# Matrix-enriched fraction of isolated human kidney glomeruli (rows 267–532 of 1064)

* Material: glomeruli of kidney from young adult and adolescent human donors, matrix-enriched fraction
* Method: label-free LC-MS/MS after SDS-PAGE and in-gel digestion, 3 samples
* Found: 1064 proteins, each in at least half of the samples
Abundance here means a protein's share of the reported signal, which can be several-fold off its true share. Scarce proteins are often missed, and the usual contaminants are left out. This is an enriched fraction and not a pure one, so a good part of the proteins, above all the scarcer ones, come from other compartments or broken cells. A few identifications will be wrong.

| gene | accession | protein | share (ppm) | usual location |
| --- | --- | --- | --- | --- |
| RHOA | P61586 | Transforming protein RhoA | 100 | cell membrane and cytoplasm |
| C7 | P10643 | Complement component C7 | 100 | secreted and target cell membrane |
| ETFA | P13804 | Electron transfer flavoprotein subunit alpha, mitochondrial | 100 | mitochondrion |
| RRAS | P10301 | Ras-related protein R-Ras | 100 | cell membrane |
| CAVIN2 | O95810 | Caveolae-associated protein 2 | 100 | cytoplasm and cytosol |
| DDC | A0A087WV24 | aromatic-L-amino-acid decarboxylase | 98 |  |
| HSP90AA1 | P07900 | Heat shock protein HSP 90-alpha | 98 | nucleus and cytoplasm |
| CFHR1 | B1AKG0 | Complement factor H-related protein 1 | 98 |  |
| MYH14 | Q7Z406 | Myosin-14 | 97 |  |
| LONP1 | Q2VPA0 | Lon protease homolog | 97 |  |
| SLC25A11 | Q02978 | Mitochondrial 2-oxoglutarate/malate carrier protein | 97 | mitochondrion |
| FREM2 | Q5SZK8 | FRAS1-related extracellular matrix protein 2 | 97 | cell membrane |
| TUBB2A | Q13885 | Tubulin beta-2A chain | 96 | cytoplasm and cytoskeleton |
| RBP4 | Q5VY30 | retinol binding protein 4, plasma, isoform CRA_b | 95 |  |
| NDUFV1 | G3V0I5 | NADH dehydrogenase [ubiquinone] flavoprotein 1, mitochondrial | 95 |  |
| GPX4 | K7ERP4 | Glutathione peroxidase | 95 |  |
| ENO1 | P06733 | Alpha-enolase | 95 | cytoplasm and cell membrane |
| NDUFA9 | Q9BTT5 | Similar to NADH dehydrogenase (Ubiquinone) 1 alpha subcomplex, 9 (39kD) | 95 |  |
| RPS3A | A8K4W0 | 40S ribosomal protein S3a | 95 |  |
| SERPINC1 | P01008 | Antithrombin-III | 94 | secreted and extracellular space |
| RPL3 | P39023 | Large ribosomal subunit protein uL3 | 94 | nucleus and nucleolus |
| RPL15 | E7EQV9 | ribosomal protein L15 | 94 |  |
| TIMP3 | P35625 | Metalloproteinase inhibitor 3 | 93 | secreted and extracellular space |
| HSP90B1 | P14625 | Endoplasmin | 92 | endoplasmic reticulum and sarcoplasmic reticulum lumen |
| GSTK1 | Q2NLC8 | GSTK1 protein | 92 |  |
| RPS3 | P23396 | Small ribosomal subunit protein uS3 | 91 | cytoplasm and nucleus |
| DHX9 | Q08211 | ATP-dependent RNA helicase A | 90 | nucleus and nucleoplasm |
| RPS2 | Q3KQT6 | Ribosomal protein S2 | 90 |  |
| SUCLA2 | Q6N0B1 | succinate-CoA ligase subunit beta | 90 |  |
| NDUFA4 | O00483 | Cytochrome c oxidase subunit NDUFA4 | 90 | mitochondrion |
| XRCC5 | P13010 | X-ray repair cross-complementing protein 5 | 90 | nucleus and nucleolus |
| OGDH | Q02218 | 2-oxoglutarate dehydrogenase complex component E1 | 89 | mitochondrion and nucleus |
| RPL11 | P62913 | Large ribosomal subunit protein uL5 | 89 | nucleus and nucleolus |
| SFPQ | Q9BSV4 | SFPQ protein | 88 |  |
| DDX5 | B5BUE6 | ATP-dependent RNA helicase DDX5 | 87 |  |
| PHB2 | F5GY37 | Prohibitin-2 | 87 |  |
| YWHAE | P62258 | 14-3-3 protein epsilon | 87 | nucleus and cytoplasm |
| SOD3 | B2R9V7 | Superoxide dismutase | 86 |  |
| SERPINA5 | B4DPC7 | cDNA FLJ55124, highly similar to Plasma serine protease inhibitor | 86 |  |
| NAT8 | Q9UHE5 | N-acetyltransferase 8 | 86 | endoplasmic reticulum |
| HRG | B2R8I2 | cDNA, FLJ93914, highly similar to Homo sapiens histidine-rich glycoprotein (HRG), mRNA | 85 |  |
| TTR | P02766 | Transthyretin | 85 | secreted and cytoplasm |
| LRP2 | Q7Z5C0 | Glycoprotein receptor gp330/megalin | 84 |  |
| LGALS3BP | Q08380 | Galectin-3-binding protein | 83 | secreted and extracellular space |
| RAB1A | P62820 | Ras-related protein Rab-1A | 83 | Golgi and endoplasmic reticulum |
| RPS9 | A5D904 | Rps9 protein | 83 |  |
| STOM | B4DZK8 | cDNA FLJ61192, highly similar to Erythrocyte band 7 integral membrane protein | 83 |  |
| CKAP4 | Q8TB01 | similar to cytoskeleton-associated protein 4 | 83 |  |
| GPD1 | P21695 | Glycerol-3-phosphate dehydrogenase [NAD(+)], cytoplasmic | 82 | cytoplasm |
| H1-5 | P16401 | Histone H1.5 | 81 | nucleus and chromosome |
| LAMA4 | H0UI49 | laminin, alpha 4, isoform CRA_b | 81 |  |
| HNRNPC | B4DY08 | Heterogeneous nuclear ribonucleoproteins C1/C2 | 80 |  |
| CCT4 | P50991 | T-complex protein 1 subunit delta | 79 | cytoplasm and melanosome |
| CHMP1A | F8VUA2 | Charged multivesicular body protein 1a | 79 |  |
| GGH | Q92820 | Gamma-glutamyl hydrolase | 78 | secreted and extracellular space |
| AKR1A1 | P14550 | Aldo-keto reductase family 1 member A1 | 78 | cytoplasm and cytosol |
| DLD | B4DFL1 | Dihydrolipoyl dehydrogenase | 78 |  |
| HNRNPU | Q00839 | Heterogeneous nuclear ribonucleoprotein U | 77 | nucleus and chromosome |
| LDHB | P07195 | L-lactate dehydrogenase B chain | 77 | cytoplasm and mitochondrion |
| PEBP1 | P30086 | Phosphatidylethanolamine-binding protein 1 | 77 | cytoplasm |
| FLT1 | P17948 | Vascular endothelial growth factor receptor 1 | 76 | cell membrane and endosome |
| HSD17B10 | Q99714 | 3-hydroxyacyl-CoA dehydrogenase type-2 | 76 | mitochondrion |
| RPL8 | E9PKZ0 | 60S ribosomal protein L8 | 75 |  |
| RPL31 | H7C2W9 | 60S ribosomal protein L31 | 75 |  |
| EHD4 | Q9H223 | EH domain-containing protein 4 | 73 | early endosome membrane and recycling endosome membrane |
| SRSF3 | A0A087X2D0 | Serine/arginine-rich-splicing factor 3 | 73 |  |
| HIBCH | Q6NVY1 | 3-hydroxyisobutyryl-CoA hydrolase, mitochondrial | 73 | mitochondrion |
| PCCA | P05165 | Propionyl-CoA carboxylase alpha chain, mitochondrial | 73 | mitochondrion |
| UQCRC1 | P31930 | Cytochrome b-c1 complex subunit 1, mitochondrial | 72 | mitochondrion |
| DNPEP | A0A024R442 | aspartyl aminopeptidase, isoform CRA_b | 72 |  |
| ALDH1B1 | P30837 | Aldehyde dehydrogenase X, mitochondrial | 72 | mitochondrion |
| ANXA1 | P04083 | Annexin A1 | 72 | nucleus and cytoplasm |
| EPB41L3 | B3KY28 | cDNA FLJ46689 fis, clone TRACH3012106, highly similar to Band 4.1-like protein 3 | 71 |  |
| PRDX3 | P30048 | Thioredoxin-dependent peroxide reductase, mitochondrial | 71 | mitochondrion and cytoplasm |
| DAB2 | P98082 | Disabled homolog 2 | 71 | cytoplasm and cytoplasmic vesicle |
| ELANE | B2MUD5 | Neutrophil elastase | 70 |  |
| RPS11 | P62280 | Small ribosomal subunit protein uS17 | 70 | cytoplasm and nucleus |
| PODXL | B7ZKQ8 | Podocalyxin | 70 |  |
| RPS24 | E7ETK0 | 40S ribosomal protein S24 | 69 |  |
| HSD17B4 | B2R659 | cDNA, FLJ92803, highly similar to Homo sapiens hydroxysteroid (17-beta) dehydrogenase 4 (HSD17B4), mRNA | 69 |  |
| ECI2 | A0A0C4DGA2 | Enoyl-CoA delta isomerase 2, mitochondrial | 69 |  |
| LAMA2 | A0A087WX80 | Laminin subunit alpha-2 | 68 |  |
| HNRNPK | B4DUQ1 | cDNA FLJ54552, highly similar to Heterogeneous nuclear ribonucleoprotein K | 68 |  |
| IGFBP7 | Q16270 | Insulin-like growth factor-binding protein 7 | 68 | secreted |
| HLA-B | P01889 | HLA class I histocompatibility antigen, B alpha chain | 67 | cell membrane and endoplasmic reticulum |
| PFKL | P17858 | ATP-dependent 6-phosphofructokinase, liver type | 67 | cytoplasm |
| RPS13 | P62277 | Small ribosomal subunit protein uS15 | 67 | cytoplasm and nucleus |
| HSD11B2 | P80365 | 11-beta-hydroxysteroid dehydrogenase type 2 | 67 | microsome and endoplasmic reticulum |
| CCT3 | Q59H77 | T-complex protein 1 subunit gamma | 67 |  |
| MATR3 | A8MXP9 | Matrin-3 | 67 |  |
| CRYAA | P02489 | Alpha-crystallin A chain | 66 | cytoplasm and nucleus |
| ACADSB | P45954 | Short/branched chain specific acyl-CoA dehydrogenase, mitochondrial | 66 | mitochondrion |
| ATP6V1B2 | P21281 | V-type proton ATPase subunit B, brain isoform | 66 | apical cell membrane and melanosome |
| PTGES3 | A0A087WYT3 | Prostaglandin E synthase 3 | 66 |  |
| RNPS1 | H3BMM9 | RNA-binding protein with serine-rich domain 1 | 66 |  |
| ACADM | Q5T4U5 | Acyl-Coenzyme A dehydrogenase, C-4 to C-12 straight chain, isoform CRA_a | 65 |  |
| NDUFA10 | O95299 | NADH dehydrogenase [ubiquinone] 1 alpha subcomplex subunit 10, mitochondrial | 65 | mitochondrion |
| CNP | P09543 | 2',3'-cyclic-nucleotide 3'-phosphodiesterase | 65 | membrane and melanosome |
| COX5A | H3BNX8 | Cytochrome c oxidase subunit 5A, mitochondrial | 65 |  |
| RAB11A | P62491 | Ras-related protein Rab-11A | 65 | cell membrane and endosome membrane |
| CTNNA1 | P35221 | Catenin alpha-1 | 65 | cytoplasm and cytoskeleton |
| ITGA1 | P56199 | Integrin alpha-1 | 65 | membrane |
| RIDA | P52758 | 2-iminobutanoate/2-iminopropanoate deaminase | 65 | cytoplasm and nucleus |
| ECHDC3 | A0A140VKF9 | testis tissue sperm-binding protein Li 76m | 64 |  |
| RPS18 | P62269 | Small ribosomal subunit protein uS13 | 64 | cytoplasm |
| CFL1 | E9PQB7 | Cofilin-1 | 63 |  |
| GLYATL1 | Q969I3 | Glycine N-acyltransferase-like protein 1 | 63 |  |
| NPHS2 | Q9NP85 | Podocin | 63 | cell membrane and endoplasmic reticulum |
| NPM1 | A4ZU86 | truncated nucleolar phosphoprotein B23 | 63 |  |
| KRT7 | P08729 | Keratin, type II cytoskeletal 7 | 62 | cytoplasm |
| RAB5C | P51148 | Ras-related protein Rab-5C | 62 | cell membrane and early endosome membrane |
| RPL13 | P26373 | Large ribosomal subunit protein eL13 | 62 | cytoplasm |
| FERMT2 | Q96AC1 | Fermitin family homolog 2 | 62 | cytoplasm and cell cortex |
| ACAA1 | B4DEN6 | cDNA FLJ55549, highly similar to 3-ketoacyl-CoA thiolase, peroxisomal | 62 |  |
| SLIRP | G3V2S9 | SRA stem-loop-interacting RNA-binding protein, mitochondrial | 62 |  |
| A0A087X0K0 | A0A087X0K0 | Collagen alpha-1(XV) chain | 61 |  |
| PXDN | Q92626 | Peroxidasin homolog | 61 | secreted and extracellular space |
| AIFM1 | O95831 | Apoptosis-inducing factor 1, mitochondrial | 61 | mitochondrion and cytoplasm |
| VCP | P55072 | Transitional endoplasmic reticulum ATPase | 61 | cytoplasm and cytosol |
| ACIN1 | Q9UKV3 | Apoptotic chromatin condensation inducer in the nucleus | 61 | nucleus and nucleoplasm |
| PAPLN | O95428 | Papilin | 61 | secreted |
| GAL3ST1 | B2R7S4 | cDNA, FLJ93581, highly similar to Homo sapiens galactose-3-O-sulfotransferase 1 (GAL3ST1), mRNA | 60 |  |
| AP2B1 | A8K916 | AP complex subunit beta | 59 |  |
| AP2A2 | O94973 | AP-2 complex subunit alpha-2 | 59 | cell membrane and membrane |
| CHDH | Q8NE62 | Choline dehydrogenase, mitochondrial | 59 | mitochondrion |
| CHCHD3 | Q9NX63 | MICOS complex subunit MIC19 | 58 | mitochondrion and cytoplasm |
| B2M | B4E0X1 | Beta-2-microglobulin | 58 |  |
| CPT2 | P23786 | Carnitine O-palmitoyltransferase 2, mitochondrial | 58 | mitochondrion |
| PRKDC | P78527 | DNA-dependent protein kinase catalytic subunit | 58 | nucleus and nucleolus |
| PGK1 | P00558 | Phosphoglycerate kinase 1 | 58 | cytoplasm and cytosol |
| CUBN | O60494 | Cubilin | 57 | apical cell membrane and cell membrane |
| FECH | Q7KZA3 | ferrochelatase | 57 |  |
| RPL27 | E4W6B6 | RPL27/NME2 fusion protein | 56 |  |
| ORM2 | P19652 | Alpha-1-acid glycoprotein 2 | 56 | secreted |
| CA2 | P00918 | Carbonic anhydrase 2 | 56 | cytoplasm and cell membrane |
| SDHB | P21912 | Succinate dehydrogenase [ubiquinone] iron-sulfur subunit, mitochondrial | 55 | mitochondrion |
| IARS2 | A8K5W7 | cDNA FLJ75180, highly similar to Homo sapiens mitochondrial isoleucine tRNA synthetase, mRNA | 55 |  |
| CLIC4 | B4DWC4 | chloride intracellular channel protein | 55 |  |
| RPL10A | P62906 | Large ribosomal subunit protein uL1 | 54 | cytoplasm |
| CLTA | P09496 | Clathrin light chain A | 54 | cytoplasmic vesicle membrane and membrane |
| TCP1 | P17987 | T-complex protein 1 subunit alpha | 54 | cytoplasm and cytosol |
| GGACT | Q9BVM4 | Gamma-glutamylaminecyclotransferase | 53 |  |
| ABHD14B | F8W9U3 | Protein ABHD14B | 53 |  |
| GNG12 | Q53GD1 | Guanine nucleotide-binding protein subunit gamma | 53 |  |
| ACO2 | A2A274 | Aconitate hydratase, mitochondrial | 53 |  |
| ATP1B1 | P05026 | Sodium/potassium-transporting ATPase subunit beta-1 | 53 | cell membrane and apical cell membrane |
| EHD3 | Q9NZN3 | EH domain-containing protein 3 | 52 | recycling endosome membrane and cell membrane |
| GNAS | Q5JWF2 | Guanine nucleotide-binding protein G(s) subunit alpha isoforms XLas | 52 | cell membrane and apical cell membrane |
| ANPEP | Q59E93 | aminopeptidase | 52 |  |
| PRDX6 | P30041 | Peroxiredoxin-6 | 52 | cytoplasm and lysosome |
| EZR | Q6NUR7 | Ezrin | 52 |  |
| MMRN2 | Q9H8L6 | Multimerin-2 | 51 | secreted and extracellular space |
| GSTA1 | P08263 | Glutathione S-transferase A1 | 51 | cytoplasm |
| TMOD3 | Q5HYL6 | Uncharacterized protein DKFZp686E1899 | 51 |  |
| CHMP5 | Q9NZZ3 | Charged multivesicular body protein 5 | 51 | cytoplasm and cytosol |
| ITGA3 | P26006 | Integrin alpha-3 | 50 | cell membrane and cell projection |
| TPM2 | Q5TCU3 | Tropomyosin beta chain | 50 |  |
| HNRNPD | H0Y8G5 | heterogeneous nuclear ribonucleoprotein D0 | 50 |  |
| OGN | Q7Z532 | Osteoglycin OG | 50 |  |
| AOC1 | P19801 | Diamine oxidase [copper-containing] | 50 | secreted and extracellular space |
| NIPSNAP1 | Q9BPW8 | Protein NipSnap homolog 1 | 50 | mitochondrion |
| HLA-A | P04439 | HLA class I histocompatibility antigen, A alpha chain | 49 | cell membrane and endoplasmic reticulum |
| HPX | P02790 | Hemopexin | 49 | secreted |
| FHL2 | Q14192 | Four and a half LIM domains protein 2 | 49 | cytoplasm and nucleus |
| VWA8 | A3KMH1 | von Willebrand factor A domain-containing protein 8 | 49 | mitochondrion and peroxisome |
| NDUFS3 | O75489 | NADH dehydrogenase [ubiquinone] iron-sulfur protein 3, mitochondrial | 49 | mitochondrion |
| ITGA8 | B4DN28 | cDNA FLJ54639, highly similar to Integrin alpha-8 | 49 |  |
| SLC25A4 | P12235 | ADP/ATP translocase 1 | 48 | mitochondrion and membrane |
| PHGDH | O43175 | D-3-phosphoglycerate dehydrogenase | 48 |  |
| RPLP0 | P05388 | Large ribosomal subunit protein uL10 | 48 | nucleus and cytoplasm |
| ENPEP | B0BCY8 | aminopeptidase | 48 |  |
| ARF6 | P62330 | ADP-ribosylation factor 6 | 47 | cytoplasm and cytosol |
| IQGAP1 | A4QPB0 | IQ motif containing GTPase activating protein 1 | 47 |  |
| TPI1 | P60174 | Triosephosphate isomerase | 47 | cytoplasm |
| ILK | A0A0A0MTH3 | Integrin-linked protein kinase | 47 |  |
| TNS1 | Q0VG55 | TNS1 protein | 47 |  |
| INHBE | P58166 | Inhibin beta E chain | 46 | secreted |
| RPL13A | M0QYS1 | 60S ribosomal protein L13a | 46 |  |
| NDUFS5 | O43920 | NADH dehydrogenase [ubiquinone] iron-sulfur protein 5 | 46 | mitochondrion |
| SDHA | P31040 | Succinate dehydrogenase [ubiquinone] flavoprotein subunit, mitochondrial | 46 | mitochondrion |
| ERLIN2 | O94905 | Erlin-2 | 46 | endoplasmic reticulum |
| DKC1 | O60832 | H/ACA ribonucleoprotein complex subunit DKC1 | 46 | nucleus and nucleolus |
| MVP | Q14764 | Major vault protein | 46 | cytoplasm and nucleus |
| MFGE8 | Q08431 | Lactadherin | 46 | membrane and secreted |
| GLRX | P35754 | Glutaredoxin-1 | 45 | cytoplasm |
| C4BPA | P04003 | C4b-binding protein alpha chain | 45 | secreted |
| MGP | P08493 | Matrix Gla protein | 45 | secreted |
| SNX3 | O60493 | Sorting nexin-3 | 44 | early endosome and cytoplasmic vesicle |
| ANXA7 | B4DT77 | Annexin | 44 |  |
| C8A | P07357 | Complement component C8 alpha chain | 44 | secreted and target cell membrane |
| FLNB | A0A024R321 | filamin B, beta (actin binding protein 278), isoform CRA_a | 44 |  |
| ETFB | P38117 | Electron transfer flavoprotein subunit beta | 44 | mitochondrion |
| RPL12 | P30050 | Large ribosomal subunit protein uL11 | 44 | cytoplasm |
| SUN2 | B4E2A6 | cDNA FLJ55508, highly similar to Sad1/unc-84-like protein 2 | 43 |  |
| CCT8 | P50990 | T-complex protein 1 subunit theta | 43 | cytoplasm and cytoskeleton |
| PDCD6IP | Q4W4Y1 | Dopamine receptor interacting protein 4 | 43 |  |
| RPL5 | P46777 | Large ribosomal subunit protein uL18 | 43 | cytoplasm and nucleus |
| TSPAN9 | O75954 | Tetraspanin-9 | 43 | membrane |
| AGXT2 | B2RBJ5 | alanine--glyoxylate aminotransferase 2 | 42 |  |
| SLC25A1 | D9HTE9 | plasma membrane citrate carrier | 42 |  |
| MELTF | P08582 | Melanotransferrin | 42 | cell membrane |
| RPS4X | Q96IR1 | RPS4X protein | 42 |  |
| CANX | P27824 | Calnexin | 42 | endoplasmic reticulum and mitochondrion |
| CDC42 | P60953 | Cell division control protein 42 homolog | 42 | cell membrane and cytoplasm |
| TPM3 | B2RDE1 | cDNA, FLJ96568, highly similar to Homo sapiens tropomyosin 3 (TPM3), mRNA | 42 |  |
| CCT2 | P78371 | T-complex protein 1 subunit beta | 41 | cytoplasm |
| HSDL2 | Q6YN16 | Hydroxysteroid dehydrogenase-like protein 2 | 41 | peroxisome and mitochondrion |
| UGT2B7 | E9PBP8 | UDP-glucuronosyltransferase 2B7 | 41 |  |
| TGFB1I1 | O43294 | Transforming growth factor beta-1-induced transcript 1 protein | 41 | cell junction and focal adhesion |
| FBLN1 | Q8NBH6 | Fibulin-1 | 41 |  |
| SAMM50 | Q9Y512 | Sorting and assembly machinery component 50 homolog | 41 | mitochondrion and cytoplasm |
| NHERF1 | O14745 | Na(+)/H(+) exchange regulatory cofactor NHE-RF1 | 40 | cytoplasm and apical cell membrane |
| AK2 | P54819 | Adenylate kinase 2, mitochondrial | 40 | mitochondrion |
| J3KTJ8 | J3KTJ8 | 60S ribosomal protein L26 | 40 |  |
| PRSS23 | B3KQQ9 | cDNA PSEC0048 fis, clone NT2RP2000028, highly similar to Serine protease 23 | 40 |  |
| C11orf54 | Q9H0W9 | Ester hydrolase C11orf54 | 40 | nucleus and cytoplasm |
| ACOT1 | B4DV16 | cDNA FLJ54503, highly similar to Acyl-coenzyme A thioesterase 1 | 40 |  |
| CROCC | Q5TZA2 | Rootletin | 40 | cytoplasm and cytoskeleton |
| RPL10 | P27635 | Large ribosomal subunit protein uL16 | 39 | cytoplasm |
| CAT | P04040 | Catalase | 39 | peroxisome |
| RAB7A | P51149 | Ras-related protein Rab-7a | 39 | cytoplasmic vesicle and phagosome membrane |
| AGT | Q86U78 | Angiotensinogen (Serine (Or cysteine) proteinase inhibitor, clade A (Alpha-1 antiproteinase, antitrypsin), member 8) | 38 |  |
| ETFDH | B4DEQ0 | cDNA FLJ59482, highly similar to Electron transfer flavoprotein-ubiquinone oxidoreductase, mitochondrial | 38 |  |
| GOLGA2 | Q08379 | Golgin subfamily A member 2 | 38 | Golgi and endoplasmic reticulum |
| ATP6V1A | P38606 | V-type proton ATPase catalytic subunit A | 37 | cytoplasm and cytosol |
| ATP5J2-PTCD1 | G3V325 | ATP5J2-PTCD1 readthrough | 37 |  |
| DBT | P11182 | Lipoamide acyltransferase component of branched-chain alpha-keto acid dehydrogenase complex, mitochondrial | 37 | mitochondrion |
| AKR1C3 | A0A0A0MSS8 | Aldo-keto reductase family 1 member C3 | 37 |  |
| RPS16 | M0R210 | 40S ribosomal protein S16 | 37 |  |
| HLA-DRB1 | P01911 | HLA class II histocompatibility antigen, DRB1 beta chain | 37 | cell membrane and endoplasmic reticulum |
| C8B | B7ZA94 | cDNA, FLJ79108, highly similar to Complement component C8 beta chain | 37 |  |
| AKR7A3 | O95154 | Aldo-keto reductase family 7 member A3 | 37 | cytoplasm |
| CAV1 | Q59E85 | Caveolin | 37 |  |
| TAGLN | Q01995 | Transgelin | 37 | cytoplasm |
| NNT | Q13423 | NAD(P) transhydrogenase, mitochondrial | 36 | mitochondrion |
| SDCBP | G5EA09 | syndecan binding protein (syntenin), isoform CRA_a | 36 |  |
| CTSD | A0A1B0GVD5 | Cathepsin D | 36 |  |
| RPL23 | P62829 | Large ribosomal subunit protein uL14 | 36 | cytoplasm |
| CAPZA2 | P47755 | F-actin-capping protein subunit alpha-2 | 36 |  |
| PTBP1 | A6NLN1 | polypyrimidine tract binding protein 1, isoform CRA_b | 36 |  |
| PRG3 | Q9Y2Y8 | Proteoglycan 3 | 36 | cytoplasmic granule |
| CFHR5 | B2RA39 | cDNA, FLJ94686, highly similar to Homo sapiens complement factor H-related 5 (CFHL5), mRNA | 35 |  |
| MTARC2 | Q969Z3 | Mitochondrial amidoxime reducing component 2 | 35 | mitochondrion and peroxisome |
| A2M | P01023 | Alpha-2-macroglobulin | 35 | secreted |
| LMNB1 | P20700 | Lamin-B1 | 35 | nucleus |
| ECH1 | Q13011 | Delta(3,5)-Delta(2,4)-dienoyl-CoA isomerase, mitochondrial | 35 | mitochondrion and peroxisome |
| PRG2 | P13727 | Bone marrow proteoglycan | 35 | secreted and cytoplasmic vesicle |
| COX7A2 | P14406 | Cytochrome c oxidase subunit 7A2, mitochondrial | 35 | mitochondrion |
| HLA-DRA | P01903 | HLA class II histocompatibility antigen, DR alpha chain | 35 | cell membrane and endoplasmic reticulum |
| RNH1 | P13489 | Ribonuclease inhibitor | 35 | cytoplasm and nucleus |
| TPP1 | B4E0C7 | cDNA FLJ58558, highly similar to Tripeptidyl-peptidase 1 | 35 |  |
| SLC12A1 | Q13621 | Solute carrier family 12 member 1 | 34 | apical cell membrane |
| DNPH1 | O43598 | 5-hydroxymethyl-dUMP N-hydrolase | 34 | cytoplasm and nucleus |
| MYO1E | Q12965 | Unconventional myosin-Ie | 34 | cytoplasm and cytoskeleton |
| TST | Q53EW8 | sulfurtransferase | 34 |  |
| RPS12 | P25398 | Small ribosomal subunit protein eS12 | 34 | cytoplasm and nucleus |
| SAA1 | P0DJI8 | Serum amyloid A-1 protein | 34 | secreted |
| GSTM3 | P21266 | Glutathione S-transferase Mu 3 | 34 | cytoplasm |
| BST1 | H0Y984 | ADP-ribosyl cyclase/cyclic ADP-ribose hydrolase 2 | 34 |  |
| CYB5R1 | Q9UHQ9 | NADH-cytochrome b5 reductase 1 | 33 | membrane |
| CTNND1 | C9JZR2 | Catenin delta-1 | 33 |  |
| ACSM3 | Q53FZ2 | Acyl-coenzyme A synthetase ACSM3, mitochondrial | 33 | mitochondrion |
| SERPINF1 | P36955 | Pigment epithelium-derived factor | 33 | secreted and melanosome |
| NDUFS2 | O75306 | NADH dehydrogenase [ubiquinone] iron-sulfur protein 2, mitochondrial | 33 | mitochondrion |
| NDUFV2 | Q6IPW4 | NADH dehydrogenase (ubiquinone) flavoprotein 2, 24kDa | 33 |  |
| EEF1G | P26641 | Elongation factor 1-gamma | 33 |  |